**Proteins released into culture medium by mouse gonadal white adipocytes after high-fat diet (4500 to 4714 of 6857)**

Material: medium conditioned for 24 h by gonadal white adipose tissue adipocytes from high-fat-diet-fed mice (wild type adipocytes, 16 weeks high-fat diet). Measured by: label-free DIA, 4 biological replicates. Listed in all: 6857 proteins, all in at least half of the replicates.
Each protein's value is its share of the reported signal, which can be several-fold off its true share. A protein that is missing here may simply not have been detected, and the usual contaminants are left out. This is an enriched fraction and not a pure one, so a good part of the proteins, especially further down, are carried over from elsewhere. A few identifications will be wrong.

| gene name | accession | protein name | share (ppm) | usual location |
| --- | --- | --- | --- | --- |
| Lyrm4 | Q8K215 | LYR motif-containing protein 4 | 10 | mitochondrion and nucleus |
| Sema7a | Q9QUR8 | Semaphorin-7A | 10 | cell membrane |
| Luzp1 | Q8R4U7 | Leucine zipper protein 1 | 10 | cytoplasm and cytoskeleton |
| Angptl2 | Q9R045 | Angiopoietin-related protein 2 | 10 | secreted |
| Prxl2c | Q9D1A0 | Peroxiredoxin-like 2C | 10 |  |
| Ear1 | P97426 | Eosinophil cationic protein 1 | 10 | cytoplasmic granule |
| Dhx29 | Q6PGC1 | ATP-dependent RNA helicase DHX29 | 10 | cytoplasm |
| Smarcc1 | P97496 | SWI/SNF complex subunit SMARCC1 | 10 | nucleus and cytoplasm |
| Scamp5 | Q9JKD3 | Secretory carrier-associated membrane protein 5 | 10 | cell membrane and Golgi |
| Rab8a | P55258 | Ras-related protein Rab-8A | 10 | cell membrane and Golgi |
| Arf3 | P61205 | ADP-ribosylation factor 3 | 10 | Golgi and cytoplasm |
| Ppfia1 | B2RXQ2 | Ppfia1 protein | 10 |  |
| Acsl3 | Q9CZW4 | Fatty acid CoA ligase Acsl3 | 10 | mitochondrion and peroxisome |
| Pggt1b | Q8BUY9 | Geranylgeranyl transferase type-1 subunit beta | 10 |  |
| Tbcel | Q8C5W3 | Tubulin-specific chaperone cofactor E-like protein | 10 | cytoplasm and cytoskeleton |
| Knop1 | Q9Z2Q2 | Lysine-rich nucleolar protein 1 | 10 | nucleus and nucleolus |
| Lrrc40 | Q9CRC8 | Leucine-rich repeat-containing protein 40 | 10 |  |
| Pik3cg | Q9JHG7 | Phosphatidylinositol 4,5-bisphosphate 3-kinase catalytic subunit gamma isoform | 10 | cytoplasm and cell membrane |
| Scn10a | Q6QIY3 | Sodium channel protein type 10 subunit alpha | 10 | cell membrane |
| Rab22a | P35285 | Ras-related protein Rab-22A | 10 | endosome membrane and cell membrane |
| Igfals | P70389 | Insulin-like growth factor-binding protein complex acid labile subunit | 10 | secreted and extracellular space |
| Scaf1 | Q5U4C3 | Splicing factor, arginine/serine-rich 19 | 10 | nucleus |
| Wdr43 | Q6ZQL4 | WD repeat-containing protein 43 | 10 | nucleus and nucleolus |
| Nme7 | Q9QXL8 | Nucleoside diphosphate kinase homolog 7 | 10 | cytoplasm and cytoskeleton |
| Wdr44 | Q6NVE8 | WD repeat-containing protein 44 | 10 | cytoplasm and cytosol |
| Snx4 | Q91YJ2 | Sorting nexin-4 | 10 | early endosome and early endosome membrane |
| Npm3 | Q9CPP0 | Nucleoplasmin-3 | 10 | nucleus and nucleolus |
| Smyd5 | Q3TYX3 | Protein-lysine N-trimethyltransferase SMYD5 | 10 | cytoplasm |
| Usp9y | F8VPU6 | Ubiquitin carboxyl-terminal hydrolase 9Y | 10 |  |
| Bnip3l | Q9Z2F7 | BCL2/adenovirus E1B 19 kDa protein-interacting protein 3-like | 10 | nucleus and endoplasmic reticulum |
| Cgn | P59242 | Cingulin | 10 | cell junction and tight junction |
| Rap2a | Q80ZJ1 | Ras-related protein Rap-2a | 10 | midbody and cell projection |
| Ocrl | Q6NVF0 | Inositol polyphosphate 5-phosphatase OCRL | 10 | cytoplasmic vesicle and phagosome membrane |
| Ggps1 | Q9WTN0 | Geranylgeranyl pyrophosphate synthase | 10 | cytoplasm and perinuclear region |
| Cmc1 | Q9CPZ8 | COX assembly mitochondrial protein homolog | 9.9 | mitochondrion |
| Cuedc2 | Q9CXX9 | CUE domain-containing protein 2 | 9.9 | cytoplasm and nucleus |
| Znf516 | Q7TSH3 | Zinc finger protein 516 | 9.9 | nucleus |
| G6pc3 | Q6NSQ9 | Glucose-6-phosphatase 3 | 9.9 | endoplasmic reticulum |
| Akap10 | O88845 | A-kinase anchor protein 10, mitochondrial | 9.9 | mitochondrion and membrane |
| Cspg4b | F6RXI4 | Chondroitin sulfate proteoglycan 4B | 9.9 |  |
| Mthfsl | L7N466 | 5-formyltetrahydrofolate cyclo-ligase | 9.9 |  |
| Mcm2 | P97310 | DNA replication licensing factor MCM2 | 9.9 | nucleus and chromosome |
| Cask | O70589 | Peripheral plasma membrane protein CASK | 9.9 | nucleus and cytoplasm |
| Usp24 | B1AY13 | Ubiquitin carboxyl-terminal hydrolase 24 | 9.9 |  |
| Evi2b | Q8VD58 | Protein EVI2B | 9.9 | membrane |
| Tdrd7 | Q8K1H1 | Tudor domain-containing protein 7 | 9.9 | cytoplasm |
| Rere | Q80TZ9 | Arginine-glutamic acid dipeptide repeats protein | 9.9 | nucleus and pml body |
| Gtf2b | P62915 | Transcription initiation factor IIB | 9.9 | nucleus and chromosome |
| Pex1 | Q5BL07 | Peroxisomal ATPase PEX1 | 9.9 | cytoplasm and cytosol |
| Pdia5 | Q921X9 | Protein disulfide-isomerase A5 | 9.9 | endoplasmic reticulum |
| Smim45 | D3YWK9 | Small integral membrane protein 45 | 9.8 |  |
| Zc3h13 | E9Q784 | Zinc finger CCCH domain-containing protein 13 | 9.8 | nucleus and nucleoplasm |
| Efl1 | Q8C0D5 | Elongation factor-like GTPase 1 | 9.8 |  |
| Baz1b | Q9Z277 | Tyrosine-protein kinase BAZ1B | 9.8 | nucleus |
| Slc39a10 | Q6P5F6 | Zinc transporter ZIP10 | 9.8 | cell membrane and apical cell membrane |
| Gosr1 | O88630 | Golgi SNAP receptor complex member 1 | 9.8 | Golgi |
| Twsg1 | Q9EP52 | Twisted gastrulation protein homolog 1 | 9.8 | secreted |
| Noa1 | Q9JJG9 | Nitric oxide-associated protein 1 | 9.8 | mitochondrion |
| Trim14 | Q8BVW3 | Tripartite motif-containing protein 14 | 9.8 | mitochondrion and cytoplasmic vesicle |
| Plcg1 | Q62077 | 1-phosphatidylinositol 4,5-bisphosphate phosphodiesterase gamma-1 | 9.8 | cell projection and lamellipodium |
| Dnajc10 | Q9DC23 | DnaJ homolog subfamily C member 10 | 9.8 | endoplasmic reticulum |
| Slc5a3 | Q9JKZ2 | Sodium/myo-inositol cotransporter | 9.8 | apical cell membrane and basolateral cell membrane |
| D3Ertd751e | Q8BGN2 | UPF0462 protein C4orf33 homolog | 9.8 |  |
| Ypel5 | P62700 | Protein yippee-like 5 | 9.8 | nucleus and cytoplasm |
| Mcm7 | Q61881 | DNA replication licensing factor MCM7 | 9.8 | nucleus and chromosome |
| Sptlc1 | O35704 | Serine palmitoyltransferase 1 | 9.8 | endoplasmic reticulum |
| Prune2 | Q52KR3 | Protein prune homolog 2 | 9.8 | cytoplasm |
| Selenon | D3Z2R5 | Selenoprotein N | 9.8 | endoplasmic reticulum |
| Kifap3 | P70188 | Kinesin-associated protein 3 | 9.8 |  |
| Oaf | Q8QZR4 | Out at first protein homolog | 9.8 |  |
| Ciao2a | Q9DCL2 | Cytosolic iron-sulfur assembly component 2A | 9.8 | cytoplasm |
| Nmd3 | Q99L48 | 60S ribosomal export protein NMD3 | 9.7 | cytoplasm and nucleus |
| Cdk7 | Q03147 | Cyclin-dependent kinase 7 | 9.7 | nucleus and cytoplasm |
| Tmem222 | Q8BVA2 | Transmembrane protein 222 | 9.7 | membrane and cell projection |
| Fam120c | Q8C3F2 | Constitutive coactivator of PPAR-gamma-like protein 2 | 9.7 |  |
| Mettl9 | Q9EPL4 | Protein-L-histidine N-pros-methyltransferase | 9.7 | endoplasmic reticulum and mitochondrion |
| Ythdc1 | E9Q5K9 | YTH domain-containing protein 1 | 9.7 | nucleus |
| Cdkn2c | Q60772 | Cyclin-dependent kinase 4 inhibitor C | 9.7 |  |
| Adprm | Q99KS6 | Manganese-dependent ADP-ribose/CDP-alcohol diphosphatase | 9.7 |  |
| Brd2 | Q7JJ13 | Bromodomain-containing protein 2 | 9.7 | nucleus and chromosome |
| Bptf | A2A654 | Bromodomain PHD finger transcription factor | 9.7 |  |
| Cyth4 | Q80YW0 | Cytohesin-4 | 9.7 | cell membrane |
| Sap18 | O55128 | Histone deacetylase complex subunit SAP18 | 9.7 | nucleus and cytoplasm |
| Tmem192 | Q9CXT7 | Transmembrane protein 192 | 9.7 | lysosome and late endosome |
| Ctdp1 | Q7TSG2 | RNA polymerase II subunit A C-terminal domain phosphatase | 9.7 | nucleus and cytoplasm |
| Klhl9 | Q6ZPT1 | Kelch-like protein 9 | 9.6 |  |
| Dnajc1 | Q61712 | DnaJ homolog subfamily C member 1 | 9.6 | endoplasmic reticulum and nucleus |
| Cpsf3 | Q9QXK7 | Cleavage and polyadenylation specificity factor subunit 3 | 9.6 | nucleus |
| Trappc9 | Q3U0M1 | Trafficking protein particle complex subunit 9 | 9.6 | Golgi and endoplasmic reticulum |
| Serpina3m | Q03734 | Serine protease inhibitor A3M | 9.6 | secreted |
| Mrps26 | Q80ZS3 | Small ribosomal subunit protein mS26 | 9.6 | mitochondrion |
| Prkch | P23298 | Protein kinase C eta type | 9.6 | cytoplasm |
| Tgtp2 | Q3T9E4 | T-cell-specific guanine nucleotide triphosphate-binding protein 2 | 9.6 | cytoplasm and endoplasmic reticulum |
| Gpn1 | Q8VCE2 | GPN-loop GTPase 1 | 9.6 | cytoplasm and nucleus |
| Mup18 | A2BIM8 | Major urinary protein 18 | 9.6 | secreted |
| Nanp | Q9CPT3 | N-acylneuraminate-9-phosphatase | 9.6 |  |
| Hsd17b7 | O88736 | 3-keto-steroid reductase/17-beta-hydroxysteroid dehydrogenase 7 | 9.6 | endoplasmic reticulum |
| Ubash3b | Q8BGG7 | Ubiquitin-associated and SH3 domain-containing protein B | 9.6 | cytoplasm and nucleus |
| Plod2 | Q9R0B9 | Procollagen-lysine,2-oxoglutarate 5-dioxygenase 2 | 9.6 | rough endoplasmic reticulum membrane |
| Prpf3 | Q922U1 | U4/U6 small nuclear ribonucleoprotein Prp3 | 9.6 | nucleus |
| Vma22 | Q8VE99 | Vacuolar ATPase assembly protein VMA22 | 9.5 | endosome and lysosome |
| Rsf1 | E9PWW9 | Remodeling and spacing factor 1 | 9.5 |  |
| Nek1 | P51954 | Serine/threonine-protein kinase Nek1 | 9.5 | nucleus and cytoplasm |
| Fgd4 | Q91ZT5 | FYVE, RhoGEF and PH domain-containing protein 4 | 9.5 | cytoplasm and cytoskeleton |
| Clptm1l | Q8BXA5 | Lipid scramblase CLPTM1L | 9.5 | endoplasmic reticulum |
| A430005L14Rik | A0A0A0MQL2 | RIKEN cDNA A430005L14 gene | 9.5 |  |
| Fosb | P13346 | Protein FosB | 9.5 | nucleus |
| Ncapg | E9PWG6 | Non-SMC condensin I complex, subunit G | 9.5 |  |
| Lcp2 | Q60787 | Lymphocyte cytosolic protein 2 | 9.5 | cytoplasm |
| Znrd2 | P56873 | Protein ZNRD2 | 9.5 | cytoplasm |
| Gmip | Q6PGG2 | GEM-interacting protein | 9.5 |  |
| Nfia | Q02780 | Nuclear factor 1 A-type | 9.5 | nucleus |
| Acot8 | P58137 | Acyl-coenzyme A thioesterase 8 | 9.5 | peroxisome |
| Trmt6 | Q8CE96 | tRNA (adenine(58)-N(1))-methyltransferase non-catalytic subunit TRM6 | 9.5 | nucleus |
| Bcr | Q6PAJ1 | Breakpoint cluster region protein | 9.5 | postsynaptic density and cell projection |
| Heatr3 | Q8BQM4 | HEAT repeat-containing protein 3 | 9.4 |  |
| Apbb2 | Q9DBR4 | Amyloid beta precursor protein binding family B member 2 | 9.4 | endoplasmic reticulum and Golgi |
| Rbm20 | Q3UQS8 | RNA-binding protein 20 | 9.4 | nucleus and cytoplasm |
| Ghdc | Q99J23 | GH3 domain-containing protein | 9.4 | endoplasmic reticulum and nucleus |
| Arb2a | Q3TNH5 | Cotranscriptional regulator ARB2A | 9.4 | nucleus and cytoplasm |
| Tdrkh | Q80VL1 | Tudor and KH domain-containing protein | 9.4 | cytoplasm and mitochondrion |
| Syt6 | Q9R0N8 | Synaptotagmin-6 | 9.4 | cytoplasmic vesicle and secretory vesicle |
| Eif2b1 | Q99LC8 | Translation initiation factor eIF2B subunit alpha | 9.4 | cytoplasm and cytosol |
| Dffa | O54786 | DNA fragmentation factor subunit alpha | 9.4 | cytoplasm |
| Cul4b | A2A432 | Cullin-4B | 9.4 | cytoplasm and nucleus |
| C2cd2l | Q80X80 | Phospholipid transfer protein C2CD2L | 9.4 | endoplasmic reticulum and cell membrane |
| Ddx41 | Q91VN6 | Probable ATP-dependent RNA helicase DDX41 | 9.4 | nucleus and cytoplasm |
| Nf1 | Q04690 | Neurofibromin | 9.4 | nucleus and nucleolus |
| Spg7 | Q3ULF4 | Mitochondrial inner membrane m-AAA protease component paraplegin | 9.4 | mitochondrion |
| Adamts1 | P97857 | A disintegrin and metalloproteinase with thrombospondin motifs 1 | 9.4 | secreted and extracellular space |
| Tmem104 | Q3TB48 | Transmembrane protein 104 | 9.4 | membrane |
| Nol11 | Q8BJW5 | Nucleolar protein 11 | 9.4 | nucleus and nucleolus |
| Cfap65 | Q3V0B4 | Cilia- and flagella-associated protein 65 | 9.4 | cell projection and cilium |
| Smpd1 | Q04519 | Sphingomyelin phosphodiesterase | 9.4 | lysosome and lipid droplet |
| Gbp7 | Q91Z40 | Guanylate-binding protein 7 | 9.3 | cytoplasmic vesicle membrane |
| Stat2 | Q9WVL2 | Signal transducer and activator of transcription 2 | 9.3 | cytoplasm and nucleus |
| Rptor | Q8K4Q0 | Regulatory-associated protein of mTOR | 9.3 | cytoplasm and lysosome |
| Brca1 | P48754 | Breast cancer type 1 susceptibility protein homolog | 9.3 | nucleus and chromosome |
| Slirp | Q9D8T7 | SRA stem-loop-interacting RNA-binding protein, mitochondrial | 9.3 | mitochondrion and nucleus |
| Prkag1 | O54950 | 5'-AMP-activated protein kinase subunit gamma-1 | 9.3 |  |
| Celf1 | P28659 | CUGBP Elav-like family member 1 | 9.3 | nucleus and cytoplasm |
| Pdp1 | Q3UV70 | [Pyruvate dehydrogenase [acetyl-transferring]]-phosphatase 1, mitochondrial | 9.3 | mitochondrion |
| Slu7 | Q8BHJ9 | Pre-mRNA-splicing factor SLU7 | 9.3 | nucleus and cytoplasm |
| Sdf4 | Q61112 | 45 kDa calcium-binding protein | 9.3 | Golgi |
| Ldhd | Q7TNG8 | Probable D-lactate dehydrogenase, mitochondrial | 9.3 | mitochondrion |
| Mtx3 | D3YTP3 | Metaxin | 9.3 |  |
| Dcun1d3 | Q8K0V2 | DCN1-like protein 3 | 9.3 | cell membrane and cytoplasm |
| Gm4841 | E9QAA8 | Interferon-gamma-inducible GTPase Ifgga3 protein | 9.3 |  |
| Nop2 | Q922K7 | 28S rRNA (cytosine-C(5))-methyltransferase | 9.3 | nucleus and nucleolus |
| Yap1 | P46938 | Transcriptional coactivator YAP1 | 9.3 | cytoplasm and nucleus |
| Naa38 | Q9D2U5 | N-alpha-acetyltransferase 38, NatC auxiliary subunit | 9.3 | cytoplasm and nucleus |
| Fto | Q8BGW1 | Alpha-ketoglutarate-dependent dioxygenase FTO | 9.3 | nucleus and cytoplasm |
| Fkbp11 | Q9D1M7 | Peptidyl-prolyl cis-trans isomerase FKBP11 | 9.3 | membrane |
| Golph3l | Q8R088 | Golgi phosphoprotein 3-like | 9.3 | Golgi |
| Ei24 | Q61070 | Etoposide-induced protein 2.4 | 9.3 | nucleus and cytoplasm |
| Edc4 | Q3UJB9 | Enhancer of mRNA-decapping protein 4 | 9.3 | cytoplasm and p-body |
| 1700009N14Rik | Q14AA6 | GTP-binding nuclear protein Ran | 9.3 |  |
| Or10a3 | Q8VEW1 | Olfactory receptor | 9.3 |  |
| Rassf2 | Q8BMS9 | Ras association domain-containing protein 2 | 9.3 | nucleus and cytoplasm |
| Cyb5d2 | Q5SSH8 | Neuferricin | 9.3 | secreted |
| Psmg3 | Q9CZH3 | Proteasome assembly chaperone 3 | 9.3 |  |
| Usp10 | P52479 | Ubiquitin carboxyl-terminal hydrolase 10 | 9.3 | cytoplasm and nucleus |
| Cdc26 | Q99JP4 | Anaphase-promoting complex subunit CDC26 | 9.3 | nucleus |
| Wdfy4 | E9Q2M9 | WD repeat- and FYVE domain-containing protein 4 | 9.3 | early endosome and endoplasmic reticulum |
| Igf1 | P05017 | Insulin-like growth factor 1 | 9.3 | secreted |
| Strn4 | P58404 | Striatin-4 | 9.2 | cytoplasm and membrane |
| Dmtn | Q9WV69 | Dematin | 9.2 | cytoplasm and cytosol |
| Serpine2 | Q07235 | Glia-derived nexin | 9.2 | secreted and extracellular space |
| Nol10 | Q5RJG1 | Nucleolar protein 10 | 9.2 | nucleus and nucleolus |
| Hoga1 | Q9DCU9 | 4-hydroxy-2-oxoglutarate aldolase, mitochondrial | 9.2 | mitochondrion |
| Lancl2 | Q9JJK2 | LanC-like protein 2 | 9.2 | nucleus and cytoplasm |
| Zap70 | P43404 | Tyrosine-protein kinase ZAP-70 | 9.2 | cytoplasm and cell membrane |
| Anapc1 | P53995 | Anaphase-promoting complex subunit 1 | 9.2 |  |
| Dtnbp1 | Q91WZ8 | Dysbindin | 9.2 | cytoplasm and cytoplasmic vesicle membrane |
| Scn7a | B1AYL1 | Sodium channel protein type 7 subunit alpha | 9.2 | cell membrane |
| Tgfb1i1 | Q62219 | Transforming growth factor beta-1-induced transcript 1 protein | 9.2 | cell junction and focal adhesion |
| Dnajc19 | Q9CQV7 | Mitochondrial import inner membrane translocase subunit TIM14 | 9.2 | mitochondrion |
| Wls | Q6DID7 | Protein wntless homolog | 9.2 | Golgi and cytoplasmic vesicle membrane |
| Gnl1 | P36916 | Guanine nucleotide-binding protein-like 1 | 9.2 |  |
| Siae | P70665 | Sialate O-acetylesterase | 9.2 | lysosome and cytoplasm |
| Cd82 | P40237 | CD82 antigen | 9.2 | cell membrane and cytoplasmic vesicle |
| Bltp3b | A2RSJ4 | Bridge-like lipid transfer protein family member 3B | 9.2 | cytoplasm and cytosol |
| Anapc5 | Q8BTZ4 | Anaphase-promoting complex subunit 5 | 9.2 | nucleus and cytoplasm |
| Pdf | S4R2K0 | Peptide deformylase, mitochondrial | 9.2 | mitochondrion |
| Xrcc5 | P27641 | X-ray repair cross-complementing protein 5 | 9.2 | nucleus and nucleolus |
| Bcas2 | Q9D287 | Pre-mRNA-splicing factor SPF27 | 9.1 | nucleus and nucleolus |
| Alg9 | Q8VDI9 | Alpha-1,2-mannosyltransferase ALG9 | 9.1 | endoplasmic reticulum |
| Hira | Q61666 | Protein HIRA | 9.1 | nucleus and pml body |
| Mrps35 | Q8BJZ4 | Small ribosomal subunit protein mS35 | 9.1 | mitochondrion |
| Dnaja4 | Q9JMC3 | DnaJ homolog subfamily A member 4 | 9.1 | membrane |
| Dap3 | Q9ER88 | Small ribosomal subunit protein mS29 | 9.1 | mitochondrion |
| Ccm2 | Q8K2Y9 | Cerebral cavernous malformations protein 2 homolog | 9.1 | cytoplasm |
| Mrpl24 | Q9CQ06 | Large ribosomal subunit protein uL24m | 9.1 | mitochondrion |
| Pkn2 | Q8BWW9 | Serine/threonine-protein kinase N2 | 9.1 | cytoplasm and nucleus |
| Cox6a2 | P43023 | Cytochrome c oxidase subunit 6A2, mitochondrial | 9.1 | mitochondrion |
| Crybg3 | A0A338P6N4 | Beta-gamma crystallin domain containing 3 | 9 |  |
| Tmtc3 | Q8BRH0 | Protein O-mannosyl-transferase TMTC3 | 9 | membrane and endoplasmic reticulum |
| Abcd4 | O89016 | Lysosomal cobalamin transporter ABCD4 | 9 | endoplasmic reticulum and lysosome |
| Rft1 | Q8C3B8 | Man(5)GlcNAc(2)-PP-dolichol translocation protein RFT1 | 9 | endoplasmic reticulum |
| Tcp11l1 | Q8BTG3 | T-complex protein 11-like protein 1 | 9 |  |
| Pigu | Q8K358 | GPI-anchor transamidase component PIGU | 9 | endoplasmic reticulum |
| Gdpgp1 | Q3TLS3 | GDP-D-glucose phosphorylase 1 | 9 | cytoplasm |
| Hddc2 | Q3SXD3 | 5'-deoxynucleotidase HDDC2 | 9 |  |
| Mtnd1 | P03888 | NADH-ubiquinone oxidoreductase chain 1 | 9 | mitochondrion |
| Map4k4 | P97820 | Mitogen-activated protein kinase kinase kinase kinase 4 | 9 | cytoplasm |
| Chst3 | O88199 | Carbohydrate sulfotransferase 3 | 9 | Golgi |
| Zfyve16 | Q80U44 | Zinc finger FYVE domain-containing protein 16 | 9 | cytoplasm and early endosome membrane |
| Ssh3 | Q8K330 | Protein phosphatase Slingshot homolog 3 | 9 | cytoplasm and cytoskeleton |
| Ccm2l | Q8VCC6 | Cerebral cavernous malformations 2 protein-like | 9 |  |
| Slc11a1 | P41251 | Natural resistance-associated macrophage protein 1 | 9 | late endosome membrane and lysosome |
| Tprkb | Q8QZZ7 | EKC/KEOPS complex subunit Tprkb | 8.9 | cytoplasm and cytosol |
| Ark2n | Q0VAW6 | Arkadia (RNF111) N-terminal like PKA signaling regulator 2N | 8.9 |  |
| Ntmt1 | Q8R2U4 | N-terminal Xaa-Pro-Lys N-methyltransferase 1 | 8.9 | nucleus |
| Cenpp | Q9CZ92 | Centromere protein P | 8.9 | nucleus and chromosome |
| Samd4b | Q80XS6 | Protein Smaug homolog 2 | 8.9 | cytoplasm and nucleus |